Title: Kxd1 – KxDL motif-containing protein 1 in Mus musculus [Q80XH1]

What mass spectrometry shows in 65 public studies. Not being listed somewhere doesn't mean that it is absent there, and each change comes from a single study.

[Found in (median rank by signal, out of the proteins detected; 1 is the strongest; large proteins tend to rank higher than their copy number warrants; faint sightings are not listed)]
* lung neutrophils — no. 52 of 4200 (1 study)
* posterior presomitic mesoderm — no. 100 of 7400 (1 study)
* anterior presomitic mesoderm — no. 160 of 7500 (1 study)
* somites — no. 170 of 7500 (1 study)
* B16 cells — no. 200 of 5600 (1 study)
* Th2 cells — no. 290 of 7100 (1 study)
* LLC cells — no. 290 of 5500 (1 study)
* kidney (Mus musculus with Mouse kidney parvovirus) — no. 180 of 2100 (1 study)
* cardiomyocytes — no. 360 of 3200 (2 studies, 230 to 490)
* reticulocytes — no. 330 of 2000 (1 study)
* blood progenitor cells — no. 1100 of 8300 (1 study)
* tendon — no. 740 of 2300 (1 study)
* primary neurons — no. 2300 of 9200 (1 study)
* testis — no. 2700 of 9500 (2 studies, 6 to 5300)
* hypothalamus — no. 2400 of 7100 (2 studies, 81 to 4800)
* muscle — no. 1700 of 3500 (1 study)
* striatum — no. 2800 of 8300 (2 studies, 76 to 5500)
* right ventricle — no. 2100 of 4900 (1 study)
* retina — no. 2300 of 4800 (3 studies, 10 to 4700)
* dorsal root ganglion — no. 3500 of 7900 (3 studies, 1600 to 4900)
* brain endothelial cells — no. 3000 of 5500 (1 study)
* glomerulus — no. 3300 of 6300 (1 study)
* C2C12 myotubes — no. 2500 of 3600 (1 study)
* heart — no. 3000 of 4900 (3 studies, 850 to 3300)
* MH22a cells — no. 3500 of 6300 (1 study)
* bone marrow-derived macrophages — no. 3700 of 6500 (3 studies, 64 to 5200)
* Th17 cells — no. 3600 of 6000 (1 study)
* mast cells — no. 3800 of 6600 (1 study)
* round spermatids — no. 4200 of 7000 (1 study)
* intestinal epithelial cells — no. 4300 of 7300 (1 study)
* cerebral cortex — no. 4400 of 7500 (2 studies, 2800 to 6000)
* kidney glomerulus — no. 4800 of 8800 (1 study)
* embryonic fibroblasts — no. 4900 of 8800 (1 study)
* astrocytes — no. 4100 of 6200 (1 study)
* brain — no. 4100 of 6000 (3 studies, 52 to 5600)
* spinal cord stem cell cultures — no. 4700 of 7700 (1 study)
* B cells — no. 4500 of 7000 (2 studies, 4100 to 4800)
* pancreatic cancer cells — no. 4900 of 7100 (1 study)
* Hepa 1-6 cells — no. 5400 of 7800 (1 study)
* intestine — no. 5500 of 8000 (1 study)
* spinal cord macrophages — no. 5700 of 8400 (1 study)

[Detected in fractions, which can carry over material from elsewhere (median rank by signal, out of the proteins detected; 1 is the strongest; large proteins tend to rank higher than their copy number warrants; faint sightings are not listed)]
* striatum, synaptosomes — no. 110 of 7800 (1 study)
* forebrain excitatory neurons, nucleus — no. 87 of 2100 (1 study)
* testis, extracellular vesicles — no. 52 of 500 (1 study)
* bone marrow-derived dendritic cells, phagosomes — no. 490 of 2300 (1 study)

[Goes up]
* IgE and IL-4 vs untreated [cultured primary mouse mast cells]: 1.5x (n=4)

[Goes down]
* anti-CD40 + IL-4 (40 h) vs naive [B cells purified from lymph nodes of adult C57BL/6 mice]: 3.2x (n=3)
* anti-IgM + IL-4 (40 h) vs naive [B cells purified from lymph nodes of adult C57BL/6 mice]: 3x (n=3)
* CD3/CD28 stimulation for 48 h vs not stimulated, Foxk1 knockout [CD8+ T cells from wild-type mice]: 1.7x (n=4)
* CRM12 C. rodentium-attached cells (6 dpi) vs uninfected [EpCAM+ colonic epithelial cells sorted from distal colon of C57BL/6 mice]: 1.5x (n=3)
* medium from Atg7 knockout adipocytes vs medium from wild type adipocytes, both on high-fat diet [medium conditioned for 24 h by gonadal white adipose tissue adipocytes from high-fat-diet-fed mice]: 2x (n=4)
* CCl4 vs olive oil control [liver of male C57BL/6 mice]: 1.6x (n=3)
* 24 h 2D culture of primary hepatocytes vs whole liver [primary hepatocytes isolated from liver of adult male C57BL/6NTac mice and 2D-cultured vs liver of adult male C57BL/6NTac mice]: 4x (n=8)
* Ube2h conditional knockout (Vav1-Cre) vs wild type [sorted blood reticulocytes of mice]: 1.4x (n=3)
* Maea conditional knockout (Vav1-Cre) vs wild type [sorted blood reticulocytes of mice]: 1.4x (n=2)
* Pkp2 conditional knockout vs control [right ventricle of mice]: 1.4x (n=5)

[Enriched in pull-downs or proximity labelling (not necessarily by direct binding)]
* LysoTag lysosome IP vs mock IP, wild-type VPS35 [anti-HA pull-downs from immortalized mouse embryonic fibroblasts]: quantified only in WT lysosome IP (n=6)
* LysoTag lysosome IP vs mock IP, VPS35 D620N [anti-HA pull-downs from immortalized mouse embryonic fibroblasts]: quantified only in D620N lysosome IP (n=6)
* LysoTag lysosome IP vs mock IP [anti-HA pull-downs from homozygous VPS35 D620N knock-in mouse embryonic fibroblasts]: quantified only in DMSO lysosome IP (n=6)
* LysoTag (L+) lysosome IP vs control (L-) IP [lysosome immunoprecipitates from liver of adult mice]: 37x (n=3)
* TMEM192-3xHA anti-HA LysoIP vs untagged background, cells without human APOE [anti-HA lysosome immunoprecipitates from mouse Neuro-2a neuroblastoma cells]: 84x (n=3)
* TMEM192-3xHA anti-HA LysoIP vs untagged background, cells expressing human APOE3 [anti-HA lysosome immunoprecipitates from mouse Neuro-2a neuroblastoma cells]: 23x (n=3)
* TMEM192-3xHA anti-HA LysoIP vs untagged background, cells expressing human APOE4 [anti-HA lysosome immunoprecipitates from mouse Neuro-2a neuroblastoma cells]: 62x (n=3)

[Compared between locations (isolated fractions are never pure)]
* pDC vs cDC2 [Mus musculus]: 2.9x higher (n=4)